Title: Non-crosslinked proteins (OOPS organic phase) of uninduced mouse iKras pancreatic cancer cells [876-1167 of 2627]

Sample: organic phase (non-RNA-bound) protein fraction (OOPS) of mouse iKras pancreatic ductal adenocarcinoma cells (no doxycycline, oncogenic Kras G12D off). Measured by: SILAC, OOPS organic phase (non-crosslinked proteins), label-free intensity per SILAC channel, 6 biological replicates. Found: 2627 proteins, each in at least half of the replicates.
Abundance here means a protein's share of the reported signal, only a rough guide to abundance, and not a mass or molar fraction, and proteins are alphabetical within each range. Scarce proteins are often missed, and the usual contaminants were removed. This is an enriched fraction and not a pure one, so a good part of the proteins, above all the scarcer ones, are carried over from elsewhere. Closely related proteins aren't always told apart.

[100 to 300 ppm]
• Arpp19 – cAMP-regulated phosphoprotein 19 [P56212] | annotated in: cytoplasm
• Atp5me – ATP synthase F(0) complex subunit e, mitochondrial [Q06185] | annotated in: mitochondrion
• Cops2 – COP9 signalosome complex subunit 2 [P61202] | annotated in: cytoplasm and nucleus
• Crk – Adapter molecule crk [Q64010] | annotated in: cytoplasm and cell membrane
• Pafah1b2 – Platelet-activating factor acetylhydrolase IB subunit alpha2 [Q61206] | annotated in: cytoplasm
• Pitrm1 – Presequence protease, mitochondrial [Q8K411] | annotated in: mitochondrion
• Sart1 – U4/U6.U5 tri-snRNP-associated protein 1 [Q9Z315] | annotated in: nucleus
• Set – Protein SET [Q9EQU5] | annotated in: cytoplasm and cytosol
• Suclg1 – Succinate--CoA ligase [ADP/GDP-forming] subunit alpha, mitochondrial [Q9WUM5] | annotated in: mitochondrion
• Tpp2 – Tripeptidyl-peptidase 2 [Q64514] | annotated in: cytoplasm and nucleus
• Vps4b – Vacuolar protein sorting-associated protein 4B [P46467] | annotated in: late endosome membrane

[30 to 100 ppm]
• Abcf2 – ATP-binding cassette sub-family F member 2 [Q99LE6]
• Abracl – Costars family protein ABRACL [Q4KML4]
• Acad9 – Complex I assembly factor ACAD9, mitochondrial [Q8JZN5] | annotated in: mitochondrion
• Acads – Short-chain specific acyl-CoA dehydrogenase, mitochondrial [Q07417] | annotated in: mitochondrion
• Acadvl – Very long-chain specific acyl-CoA dehydrogenase, mitochondrial [P50544] | annotated in: mitochondrion
• Aco1 – Cytoplasmic aconitate hydratase [P28271] | annotated in: cytoplasm and cytosol
• Acp1 – Low molecular weight phosphotyrosine protein phosphatase [Q9D358] | annotated in: cytoplasm
• Add1 – Alpha-adducin [Q9QYC0] | annotated in: cytoplasm and cytoskeleton
• Adh5 – Alcohol dehydrogenase class-3 [P28474] | annotated in: cytoplasm
• Adi1 – Acireductone dioxygenase [Q99JT9] | annotated in: cytoplasm and nucleus
• Adk – Adenosine kinase [P55264] | annotated in: nucleus and cytoplasm
• Adsl – Adenylosuccinate lyase [P54822]
• Agps – Alkyldihydroxyacetonephosphate synthase, peroxisomal [Q8C0I1] | annotated in: peroxisome
• Ahsa1 – Activator of 90 kDa heat shock protein ATPase homolog 1 [Q8BK64] | annotated in: cytoplasm and cytosol
• Aif1l – Allograft inflammatory factor 1-like [Q9EQX4] | annotated in: cytoplasm and cytoskeleton
• Aimp2 – Aminoacyl tRNA synthase complex-interacting multifunctional protein 2 [Q8R010] | annotated in: cytoplasm and cytosol
• Aip – AH receptor-interacting protein [O08915] | annotated in: cytoplasm
• Ak1 – Adenylate kinase isoenzyme 1 [Q9R0Y5] | annotated in: cytoplasm
• Ak3 – GTP:AMP phosphotransferase AK3, mitochondrial [Q9WTP7] | annotated in: mitochondrion
• Akt1s1 – Proline-rich AKT1 substrate 1 [Q9D1F4] | annotated in: cytoplasm and cytosol
• Aldh9a1 – 4-trimethylaminobutyraldehyde dehydrogenase [Q9JLJ2] | annotated in: cytoplasm and cytosol
• Anxa7 – Annexin A7 [Q07076]
• Arcn1 – Coatomer subunit delta [Q5XJY5] | annotated in: cytoplasm and Golgi
• Arfgap2 – ADP-ribosylation factor GTPase-activating protein 2 [Q99K28] | annotated in: cytoplasm and Golgi
• Arfip1 – Arfaptin-1 [G5E8V9] | annotated in: Golgi
• Arhgap1 – Rho GTPase-activating protein 1 [Q5FWK3] | annotated in: cytoplasm
• Arid1a – AT-rich interactive domain-containing protein 1A [A2BH40] | annotated in: nucleus
• Arpc5 – Actin-related protein 2/3 complex subunit 5 [Q9CPW4] | annotated in: cytoplasm and cytoskeleton
• Asns – Asparagine synthetase [glutamine-hydrolyzing] [Q61024]
• Atg3 – Ubiquitin-like-conjugating enzyme ATG3 [Q9CPX6] | annotated in: cytoplasm
• Atp5pb – ATP synthase peripheral stalk subunit b, mitochondrial [Q9CQQ7] | annotated in: mitochondrion
• Atp6v1f – V-type proton ATPase subunit F [Q9D1K2] | annotated in: cytoplasmic vesicle and secretory vesicle
• Atxn10 – Ataxin-10 [P28658] | annotated in: cytoplasm and perinuclear region
• Atxn2 – Ataxin-2 [O70305] | annotated in: cytoplasm
• Avil – Advillin [O88398] | annotated in: cytoplasm and cytoskeleton
• Baiap2 – BAR/IMD domain-containing adapter protein 2 [Q8BKX1] | annotated in: cytoplasm and membrane
• Bcas2 – Pre-mRNA-splicing factor SPF27 [Q9D287] | annotated in: nucleus and nucleolus
• Bin1 – Myc box-dependent-interacting protein 1 [O08539] | annotated in: nucleus and cytoplasm
• Bles03 – UPF0696 protein C11orf68 homolog [Q8VD62]
• Capn1 – Calpain-1 catalytic subunit [O35350] | annotated in: cytoplasm and cell membrane
• Capns1 – Calpain small subunit 1 [O88456] | annotated in: cytoplasm and cell membrane
• Carhsp1 – Calcium-regulated heat stable protein 1 [Q9CR86] | annotated in: cytoplasm and p-body
• Casp3 – Caspase-3 [P70677] | annotated in: cytoplasm
• Cbr1 – Carbonyl reductase [NADPH] 1 [P48758] | annotated in: cytoplasm
• Ccdc124 – Coiled-coil domain-containing protein 124 [Q9D8X2] | annotated in: cytoplasm and cytoskeleton
• Ccdc6 – Coiled-coil domain-containing protein 6 [D3YZP9] | annotated in: cytoplasm and cytoskeleton
• Ccdc86 – Coiled-coil domain-containing protein 86 [Q9JJ89] | annotated in: nucleus and chromosome
• Cdc42ep1 – Cdc42 effector protein 1 [Q91W92] | annotated in: endomembrane system and cytoplasm
• Cdkn2a – Tumor suppressor ARF [Q64364] | annotated in: nucleus and nucleolus
• Cdkn2b – Cyclin-dependent kinase 4 inhibitor B [P55271]
• Cep170 – Centrosomal protein of 170 kDa [Q6A065] | annotated in: cytoplasm and cytoskeleton
• Cgn – Cingulin [P59242] | annotated in: cell junction and tight junction
• Chmp2b – Charged multivesicular body protein 2b [Q8BJF9] | annotated in: cytoplasm and cytosol
• Cirbp – Cold-inducible RNA-binding protein [P60824] | annotated in: nucleus and nucleoplasm
• Cldn18 – Claudin-18 [P56857] | annotated in: cell junction and tight junction
• Clu – Clusterin [Q06890] | annotated in: secreted and nucleus
• Cops8 – COP9 signalosome complex subunit 8 [Q8VBV7] | annotated in: cytoplasm and nucleus
• Cse1l – Exportin-2 [Q9ERK4] | annotated in: cytoplasm and nucleus
• Ctbp2 – C-terminal-binding protein 2 [P56546] | annotated in: nucleus and synapse
• Ctsz – Cathepsin Z [Q9WUU7] | annotated in: lysosome
• Cxadr – Coxsackievirus and adenovirus receptor homolog [P97792] | annotated in: cell membrane and basolateral cell membrane
• Cyb5b – Cytochrome b5 type B [Q9CQX2] | annotated in: mitochondrion
• Cyrib – CYFIP-related Rac1 interactor B [Q921M7] | annotated in: membrane and mitochondrion
• Dcps – m7GpppX diphosphatase [Q9DAR7] | annotated in: cytoplasm and nucleus
• Ddah2 – Putative hydrolase DDAH2 [Q99LD8] | annotated in: cytoplasm and mitochondrion
• Ddt – D-dopachrome decarboxylase [O35215] | annotated in: cytoplasm
• Ddx18 – ATP-dependent RNA helicase DDX18 [Q8K363] | annotated in: nucleus and nucleolus
• Ddx6 – Probable ATP-dependent RNA helicase DDX6 [P54823] | annotated in: cytoplasm and p-body
• Degs1 – Sphingolipid delta(4)-desaturase DES1 [O09005] | annotated in: mitochondrion and endoplasmic reticulum
• Dhx15 – ATP-dependent RNA helicase DHX15 [O35286] | annotated in: nucleus and nucleolus
• Dlat – Dihydrolipoyllysine-residue acetyltransferase component of pyruvate dehydrogenase complex, mitochondrial [Q8BMF4] | annotated in: mitochondrion
• Dlgap4 – Disks large-associated protein 4 [B1AZP2] | annotated in: membrane
• Dnaja1 – DnaJ homolog subfamily A member 1 [P63037] | annotated in: membrane and cytoplasm
• Dnajc2 – DnaJ homolog subfamily C member 2 [P54103] | annotated in: nucleus and cytoplasm
• Dnm2 – Dynamin-2 [P39054] | annotated in: cytoplasm and cytoskeleton
• Dr1 – Protein Dr1 [Q91WV0] | annotated in: nucleus
• Edf1 – Endothelial differentiation-related factor 1 [Q9JMG1] | annotated in: cytoplasm and nucleus
• Ehd4 – EH domain-containing protein 4 [Q9EQP2] | annotated in: early endosome membrane and recycling endosome membrane
• Eif2s1 – Eukaryotic translation initiation factor 2 subunit 1 [Q6ZWX6] | annotated in: cytoplasm and stress granule
• Eif2s2 – Eukaryotic translation initiation factor 2 subunit 2 [Q99L45] | annotated in: cytoplasm and cytosol
• Eif3k – Eukaryotic translation initiation factor 3 subunit K [Q9DBZ5] | annotated in: nucleus and cytoplasm
• Eif3m – Eukaryotic translation initiation factor 3 subunit M [Q99JX4] | annotated in: cytoplasm
• Eif4e – Eukaryotic translation initiation factor 4E [P63073] | annotated in: cytoplasm and p-body
• Eif4g2 – Eukaryotic translation initiation factor 4 gamma 2 [Q62448]
• Eloc – Elongin-C [P83940] | annotated in: nucleus
• Emd – Emerin [O08579] | annotated in: nucleus
• Etf1 – Eukaryotic peptide chain release factor subunit 1 [Q8BWY3] | annotated in: cytoplasm
• Ethe1 – Persulfide dioxygenase ETHE1, mitochondrial [Q9DCM0] | annotated in: cytoplasm and nucleus
• Exoc8 – Exocyst complex component 8 [Q6PGF7] | annotated in: cytoplasm and perinuclear region
• Far1 – Fatty acyl-CoA reductase 1 [Q922J9] | annotated in: peroxisome
• Farp1 – FERM, ARHGEF and pleckstrin domain-containing protein 1 [F8VPU2] | annotated in: cell membrane and synapse
• Fip1l1 – Pre-mRNA 3'-end-processing factor FIP1 [Q9D824] | annotated in: nucleus
• Ftl1 – Ferritin light chain 1 [P29391] | annotated in: cytoplasm and cytoplasmic vesicle
• Fxr1 – RNA-binding protein FXR1 [Q61584] | annotated in: cytoplasm and cytoplasmic ribonucleoprotein granule
• Fxr2 – RNA-binding protein FXR2 [Q9WVR4] | annotated in: cytoplasm and cytoplasmic ribonucleoprotein granule
• G3bp2 – Ras GTPase-activating protein-binding protein 2 [P97379] | annotated in: cytoplasm and stress granule
• Gcn1 – Stalled ribosome sensor GCN1 [E9PVA8] | annotated in: cytoplasm
• Gdi1 – Rab GDP dissociation inhibitor alpha [P50396] | annotated in: cytoplasm and Golgi
• Glod4 – Glyoxalase domain-containing protein 4 [Q9CPV4] | annotated in: mitochondrion
• Glrx – Glutaredoxin-1 [Q9QUH0] | annotated in: cytoplasm
• Golga5 – Golgin subfamily A member 5 [Q9QYE6] | annotated in: Golgi
• Golgb1 – Golgin B1 [E9QAH1]
• Gprc5a – Retinoic acid-induced protein 3 [Q8BHL4] | annotated in: cell membrane
• Grb2 – Growth factor receptor-bound protein 2 [Q60631] | annotated in: nucleus and cytoplasm
• Hagh – Hydroxyacylglutathione hydrolase, mitochondrial [Q99KB8] | annotated in: mitochondrion and cytoplasm
• Hint2 – Adenosine 5'-monophosphoramidase HINT2 [Q9D0S9] | annotated in: mitochondrion
• Hmgb2 – High mobility group protein B2 [P30681] | annotated in: nucleus and chromosome
• Hnrnpa0 – Heterogeneous nuclear ribonucleoprotein A0 [Q9CX86] | annotated in: nucleus
• Hnrnpul1 – Heterogeneous nuclear ribonucleoprotein U-like protein 1 [Q8VDM6] | annotated in: nucleus
• Hsd17b12 – Very-long-chain 3-oxoacyl-CoA reductase [O70503] | annotated in: endoplasmic reticulum
• Hspa1a/Hspa1b – Heat shock 70 kDa protein 1A [Q61696] | annotated in: cytoplasm and nucleus
• Hyou1 – Hypoxia up-regulated protein 1 [Q9JKR6] | annotated in: endoplasmic reticulum
• Iars1 – Isoleucine--tRNA ligase, cytoplasmic [Q8BU30] | annotated in: cytoplasm and cytosol
• Impa1 – Inositol monophosphatase 1 [O55023] | annotated in: cytoplasm
• Irf2bp1 – Interferon regulatory factor 2-binding protein 1 [Q8R3Y8] | annotated in: nucleus
• Klc1 – Kinesin light chain [Q5UE59]
• Kpna2 – Importin subunit alpha-1 [P52293] | annotated in: cytoplasm and nucleus
• Kpna3 – Importin subunit alpha-4 [O35344] | annotated in: cytoplasm and nucleus
• Kpna6 – Importin subunit alpha-7 [O35345] | annotated in: cytoplasm
• Larp4 – La-related protein 4 [Q8BWW4] | annotated in: cytoplasm and stress granule
• Lgals9 – Galectin-9 [O08573] | annotated in: cytoplasm and nucleus
• Lig1 – DNA ligase [Q3U4X8]
• Limd2 – LIM domain-containing protein 2 [Q8BGB5] | annotated in: cytoplasm and nucleus
• Lmnb2 – Lamin-B2 [P21619] | annotated in: nucleus
• Lrrc47 – Leucine-rich repeat-containing protein 47 [Q505F5]
• Lrrfip1 – Leucine-rich repeat flightless-interacting protein 1 [Q3UZ39] | annotated in: nucleus and cytoplasm
• Lta4h – Leukotriene A-4 hydrolase [P24527] | annotated in: cytoplasm
• Luc7l – Putative RNA-binding protein Luc7-like 1 [Q9CYI4]
• Luc7l2 – Putative RNA-binding protein Luc7-like 2 [Q7TNC4] | annotated in: nucleus and nucleoplasm
• Manf – Mesencephalic astrocyte-derived neurotrophic factor [Q9CXI5] | annotated in: secreted and endoplasmic reticulum
• Map2k4 – Dual specificity mitogen-activated protein kinase kinase 4 [P47809] | annotated in: cytoplasm and nucleus
• Mat2a – S-adenosylmethionine synthase isoform type-2 [Q3THS6]
• Mcm3 – DNA replication licensing factor MCM3 [P25206] | annotated in: nucleus and chromosome
• Mcm4 – DNA replication licensing factor MCM4 [P49717] | annotated in: nucleus and chromosome
• Mcm6 – DNA replication licensing factor MCM6 [P97311] | annotated in: nucleus and chromosome
• Mcm7 – DNA replication licensing factor MCM7 [Q61881] | annotated in: nucleus and chromosome
• Me2 – NAD-dependent malic enzyme, mitochondrial [Q99KE1] | annotated in: mitochondrion
• Mix23 – Protein MIX23 [Q8R3Q6]
• Mlec – Malectin [Q6ZQI3] | annotated in: endoplasmic reticulum
• Morf4l2 – Mortality factor 4-like protein 2 [Q9R0Q4] | annotated in: nucleus
• Mprip – Myosin phosphatase Rho-interacting protein [P97434] | annotated in: cytoplasm and cytoskeleton
• Mpst – 3-mercaptopyruvate sulfurtransferase [Q99J99] | annotated in: cytoplasm and mitochondrion
• Mrps34 – Small ribosomal subunit protein mS34 [Q9JIK9] | annotated in: mitochondrion
• Mtch2 – Mitochondrial carrier homolog 2 [Q791V5] | annotated in: mitochondrion
• Mtfr1l – Mitochondrial fission regulator 1-like [Q9CWE0] | annotated in: mitochondrion
• Mycbp – c-Myc-binding protein [Q9EQS3] | annotated in: cytoplasm and nucleus
• Nasp – Nuclear autoantigenic sperm protein [Q99MD9] | annotated in: cytoplasm and nucleus
• Ncoa5 – Nuclear receptor coactivator 5 [Q91W39] | annotated in: nucleus
• Ndufa2 – NADH dehydrogenase [ubiquinone] 1 alpha subcomplex subunit 2 [Q9CQ75] | annotated in: mitochondrion
• Ndufa5 – NADH dehydrogenase [ubiquinone] 1 alpha subcomplex subunit 5 [Q9CPP6] | annotated in: mitochondrion
• Ndufs6 – NADH dehydrogenase [ubiquinone] iron-sulfur protein 6, mitochondrial [P52503] | annotated in: mitochondrion
• Ndufs8 – NADH dehydrogenase [ubiquinone] iron-sulfur protein 8, mitochondrial [Q8K3J1] | annotated in: mitochondrion
• Ndufv2 – NADH dehydrogenase [ubiquinone] flavoprotein 2, mitochondrial [Q9D6J6] | annotated in: mitochondrion
• Nedd8 – Ubiquitin-like protein NEDD8 [P29595] | annotated in: nucleus
• Nfkb2 – Nuclear factor NF-kappa-B p100 subunit [Q9WTK5] | annotated in: nucleus and cytoplasm
• Nfu1 – NFU1 iron-sulfur cluster scaffold homolog, mitochondrial [Q9QZ23] | annotated in: mitochondrion and cytoplasm
• Nherf2 – Na(+)/H(+) exchange regulatory cofactor NHE-RF2 [Q9JHL1] | annotated in: endomembrane system and nucleus
• Nipsnap1 – Protein NipSnap homolog 1 [O55125] | annotated in: mitochondrion
• Nmral1 – NmrA-like family domain-containing protein 1 [Q8K2T1] | annotated in: cytoplasm and perinuclear region
• Nmt1 – Glycylpeptide N-tetradecanoyltransferase 1 [O70310] | annotated in: cytoplasm and cytosol
• Nnt – NAD(P) transhydrogenase, mitochondrial [Q61941] | annotated in: mitochondrion
• Nop2 – 28S rRNA (cytosine-C(5))-methyltransferase [Q922K7] | annotated in: nucleus and nucleolus
• Npm3 – Nucleoplasmin-3 [Q9CPP0] | annotated in: nucleus and nucleolus
• Nudcd2 – NudC domain-containing protein 2 [Q9CQ48] | annotated in: chromosome and centromere
• Nup62 – Nuclear pore glycoprotein p62 [Q63850] | annotated in: nucleus and nuclear pore complex
• Oat – Ornithine aminotransferase, mitochondrial [P29758] | annotated in: mitochondrion
• Ola1 – Obg-like ATPase 1 [Q9CZ30] | annotated in: cytoplasm and nucleus
• Osbpl3 – Oxysterol-binding protein-related protein 3 [Q9DBS9] | annotated in: endoplasmic reticulum and cytoplasm
• Pacsin2 – Protein kinase C and casein kinase substrate in neurons protein 2 [Q9WVE8] | annotated in: cytoplasm and cytoskeleton
• Padi2 – Protein-arginine deiminase type-2 [Q08642] | annotated in: cytoplasm
• Paip2 – Polyadenylate-binding protein-interacting protein 2 [Q9D6V8] | annotated in: cytoplasm
• Pakap – PALM2-AKAP2 fusion protein [O54931] | annotated in: apical cell membrane
• Pcbd1 – Pterin-4-alpha-carbinolamine dehydratase [P61458] | annotated in: cytoplasm and nucleus
• Pck2 – Phosphoenolpyruvate carboxykinase [GTP], mitochondrial [Q8BH04] | annotated in: mitochondrion
• Pdcd11 – Protein RRP5 homolog [Q6NS46] | annotated in: nucleus and nucleolus
• Pdha1 – Pyruvate dehydrogenase E1 component subunit alpha, somatic form, mitochondrial [P35486] | annotated in: mitochondrion
• Pdhx – Pyruvate dehydrogenase protein X component, mitochondrial [Q8BKZ9] | annotated in: mitochondrion
• Pea15 – Astrocytic phosphoprotein PEA-15 [Q62048] | annotated in: cytoplasm
• Pepd – Xaa-Pro dipeptidase [Q11136]
• Phax – Phosphorylated adapter RNA export protein [Q9JJT9] | annotated in: nucleus and nucleoplasm
• Phldb2 – Pleckstrin homology-like domain family B member 2 [Q8K1N2] | annotated in: cytoplasm and membrane
• Pin1 – Peptidyl-prolyl cis-trans isomerase NIMA-interacting 1 [Q9QUR7] | annotated in: nucleus and cytoplasm
• Pla2g4a – Cytosolic phospholipase A2 [P47713] | annotated in: cytoplasm and Golgi
• Plcb3 – 1-phosphatidylinositol 4,5-bisphosphate phosphodiesterase beta-3 [P51432] | annotated in: cytoplasm and membrane
• Plekho2 – Pleckstrin homology domain-containing family O member 2 [Q8K124]
• Pmm2 – Phosphomannomutase 2 [Q9Z2M7] | annotated in: cytoplasm
• Pmpca – Mitochondrial-processing peptidase subunit alpha [Q9DC61] | annotated in: mitochondrion
• Pno1 – RNA-binding protein PNO1 [Q9CPS7] | annotated in: nucleus and nucleolus
• Por – NADPH--cytochrome P450 reductase [P37040] | annotated in: endoplasmic reticulum
• Ppfibp1 – Liprin-beta-1 [Q8C8U0] | annotated in: cytoplasm and cell cortex
• Ppp1r12b – Protein phosphatase 1 regulatory subunit 12B [Q8BG95] | annotated in: cytoplasm and cytoskeleton
• Ppp1r8 – Nuclear inhibitor of protein phosphatase 1 [Q8R3G1] | annotated in: nucleus
• Ppp2r5d – Serine/threonine-protein phosphatase 2A 56 kDa regulatory subunit [Q91V89]
• Ppp6c – Serine/threonine-protein phosphatase 6 catalytic subunit [Q9CQR6] | annotated in: mitochondrion and cytoplasm
• Prdm16 – Histone-lysine N-methyltransferase PRDM16 [A2A935] | annotated in: nucleus and cytoplasm
• Prkar1a – cAMP-dependent protein kinase type I-alpha regulatory subunit [Q9DBC7] | annotated in: cell membrane
• Prpf3 – U4/U6 small nuclear ribonucleoprotein Prp3 [Q922U1] | annotated in: nucleus
• Psma4 – Proteasome subunit alpha type-4 [Q9R1P0] | annotated in: cytoplasm and nucleus
• Psmb1 – Proteasome subunit beta type-1 [O09061] | annotated in: cytoplasm and nucleus
• Psmd12 – 26S proteasome non-ATPase regulatory subunit 12 [Q9D8W5]
• Psmd13 – 26S proteasome non-ATPase regulatory subunit 13 [Q9WVJ2]
• Pspc1 – Paraspeckle component 1 [Q8R326] | annotated in: nucleus and nucleolus
• Psph – Phosphoserine phosphatase [Q99LS3] | annotated in: cytoplasm and cytosol
• Ptrh2 – Peptidyl-tRNA hydrolase 2, mitochondrial [Q8R2Y8] | annotated in: mitochondrion
• Pum3 – Pumilio homolog 3 [Q8BKS9] | annotated in: nucleus and nucleolus
• Q9D937 – Uncharacterized protein C11orf98 homolog
• Rab5c – Ras-related protein Rab-5C [P35278] | annotated in: cell membrane and early endosome membrane
• Rac1 – Ras-related C3 botulinum toxin substrate 1 [P63001] | annotated in: cell membrane and melanosome
• Ranbp2 – E3 SUMO-protein ligase RanBP2 [Q9ERU9] | annotated in: nucleus and nuclear pore complex
• Rbm10 – RNA-binding protein 10 [Q99KG3] | annotated in: nucleus
• Rbm17 – Splicing factor 45 [Q8JZX4] | annotated in: nucleus
• Rbm8a – RNA-binding protein 8A [Q9CWZ3] | annotated in: nucleus and cytoplasm
• Rbpms – RNA-binding protein with multiple splicing [Q9WVB0] | annotated in: nucleus and cytoplasm
• Rcc1 – Regulator of chromosome condensation [Q8VE37] | annotated in: nucleus and chromosome
• Rnf20 – E3 ubiquitin-protein ligase BRE1A [Q5DTM8] | annotated in: nucleus
• Rnpep – Aminopeptidase B [Q8VCT3] | annotated in: secreted
• Rock2 – Rho-associated protein kinase 2 [P70336] | annotated in: cytoplasm and cell membrane
• Rpe – Ribulose-phosphate 3-epimerase [Q8VEE0]
• Rpl22l1 – Ribosomal protein eL22-like 1 [Q9D7S7]
• Rpl36a – Large ribosomal subunit protein eL42 [P83882] | annotated in: cytoplasm
• Rps27l/Rps27 – Small ribosomal subunit protein eS27-like [Q6ZWY3]
• Rrp15 – RRP15-like protein [Q9CYX7]
• Rrs1 – Ribosome biogenesis regulatory protein homolog [Q9CYH6] | annotated in: nucleus and nucleolus
• RTRAF – RNA transcription, translation and transport factor protein [Q9CQE8] | annotated in: nucleus and cytoplasm
• Sap18 – Histone deacetylase complex subunit SAP18 [O55128] | annotated in: nucleus and cytoplasm
• Sart3 – Spliceosome associated factor 3, U4/U6 recycling protein [Q9JLI8] | annotated in: nucleus and nucleoplasm
• Scrib – Protein scribble homolog [Q80U72] | annotated in: cell membrane and cell junction
• Scrn1 – Secernin-1 [Q9CZC8] | annotated in: cytoplasm
• Sec23b – Protein transport protein Sec23B [Q9D662] | annotated in: cytoplasmic vesicle and copii-coated vesicle membrane
• Sec61g – Protein transport protein Sec61 subunit gamma [P60060] | annotated in: endoplasmic reticulum
• Serpinb9 – Leukocyte elastase inhibitor [O08797]
• Sf3b3 – Splicing factor 3B subunit 3 [Q921M3] | annotated in: nucleus
• Sfxn1 – Sideroflexin-1 [Q99JR1] | annotated in: mitochondrion
• Sgta – Small glutamine-rich tetratricopeptide repeat-containing protein alpha [Q8BJU0] | annotated in: cytoplasm and nucleus
• Slc25a12 – Electrogenic aspartate/glutamate antiporter SLC25A12, mitochondrial [Q8BH59] | annotated in: mitochondrion
• Slc3a2 – Amino acid transporter heavy chain SLC3A2 [P10852] | annotated in: apical cell membrane and cell membrane
• Smc2 – Structural maintenance of chromosomes protein 2 [Q8CG48] | annotated in: nucleus and cytoplasm
• Snrpa – U1 small nuclear ribonucleoprotein A [Q62189] | annotated in: nucleus
• Snrpb/Snrpn – Small nuclear ribonucleoprotein-associated protein B [P27048] | annotated in: cytoplasm and cytosol
• Snrpd1 – Small nuclear ribonucleoprotein Sm D1 [P62315] | annotated in: cytoplasm and cytosol
• Snrpd3 – Small nuclear ribonucleoprotein Sm D3 [P62320] | annotated in: cytoplasm and cytosol
• Snx12 – Sorting nexin-12 [O70493] | annotated in: membrane
• Snx2 – Sorting nexin-2 [Q9CWK8] | annotated in: early endosome membrane and cell projection
• Son – Protein SON [Q9QX47] | annotated in: nucleus
• Spag9 – C-Jun-amino-terminal kinase-interacting protein 4 [Q58A65] | annotated in: cytoplasm and perinuclear region
• Sri – Sorcin [Q6P069] | annotated in: cytoplasm and sarcoplasmic reticulum membrane
• Srrt – Serrate RNA effector molecule homolog [Q99MR6] | annotated in: nucleus and nucleoplasm
• Stoml2 – Stomatin-like protein 2, mitochondrial [Q99JB2] | annotated in: cell membrane and mitochondrion
• Strap – Serine-threonine kinase receptor-associated protein [Q9Z1Z2] | annotated in: cytoplasm and nucleus
• Stx7 – Syntaxin-7 [O70439] | annotated in: early endosome membrane
• Sub1 – Activated RNA polymerase II transcriptional coactivator p15 [P11031] | annotated in: nucleus
• Sugt1 – Protein SGT1 homolog [Q9CX34] | annotated in: cytoplasm and nucleus
• Suox – Sulfite oxidase, mitochondrial [Q8R086] | annotated in: mitochondrion
• Swi5 – DNA repair protein SWI5 homolog [Q8K3D3] | annotated in: nucleus
• Syap1 – Synapse-associated protein 1 [Q9D5V6] | annotated in: cytoplasm and perinuclear region
• Szrd1 – SUZ RNA-binding domain-containing [Q6NXN1]
• Tecr – Very-long-chain enoyl-CoA reductase [Q9CY27] | annotated in: endoplasmic reticulum
• Tgm2 – Protein-glutamine gamma-glutamyltransferase 2 [P21981] | annotated in: cytoplasm and cytosol
• Thoc7 – THO complex subunit 7 homolog [Q7TMY4] | annotated in: cytoplasm and nucleus
• Thop1 – Thimet oligopeptidase [Q8C1A5] | annotated in: cytoplasm
• Timm8b – Mitochondrial import inner membrane translocase subunit Tim8 B [P62077] | annotated in: mitochondrion
• Tnpo1 – Transportin-1 [Q8BFY9] | annotated in: cytoplasm and nucleus
• Top2b – DNA topoisomerase 2-beta [Q64511] | annotated in: nucleus and nucleolus
• Tubb6 – Tubulin beta-6 chain [Q922F4] | annotated in: cytoplasm and cytoskeleton
• Txndc5 – Thioredoxin domain-containing protein 5 [Q91W90] | annotated in: endoplasmic reticulum
• U2af2 – Splicing factor U2AF 65 kDa subunit [P26369] | annotated in: nucleus
• Uba2 – SUMO-activating enzyme subunit 2 [Q9Z1F9] | annotated in: cytoplasm and nucleus
• Ube2k – Ubiquitin-conjugating enzyme E2 K [P61087] | annotated in: cytoplasm
• Ubr4 – E3 ubiquitin-protein ligase UBR4 [A2AN08] | annotated in: cytoplasm and cytoskeleton
• Uso1 – General vesicular transport factor p115 [Q9Z1Z0] | annotated in: cytoplasm and cytosol
• Usp14 – Ubiquitin carboxyl-terminal hydrolase 14 [Q9JMA1] | annotated in: cytoplasm and cell membrane
• Vps26a – Vacuolar protein sorting-associated protein 26A [P40336] | annotated in: cytoplasm and endosome membrane
• Vwa5a – von Willebrand factor A domain-containing protein 5A [Q99KC8]
• Wnk1 – Serine/threonine-protein kinase WNK1 [P83741] | annotated in: cytoplasm and nucleus
• Xpo1 – Exportin-1 [Q6P5F9] | annotated in: cytoplasm and nucleus
• Yars1 – Tyrosine--tRNA ligase, cytoplasmic [Q91WQ3] | annotated in: cytoplasm and nucleus
• Zc3h11a – Zinc finger CCCH domain-containing protein 11A [Q6NZF1] | annotated in: nucleus
• Zc3h14 – Zinc finger CCCH domain-containing protein 14 [Q8BJ05] | annotated in: nucleus
• Zc3h15 – Zinc finger CCCH domain-containing protein 15 [Q3TIV5] | annotated in: cytoplasm and nucleus
• Zc3hc1 – Zinc finger C3HC-type protein 1 [Q80YV2] | annotated in: nucleus
• Zmat2 – Zinc finger matrin-type protein 2 [Q9CPW7] | annotated in: nucleus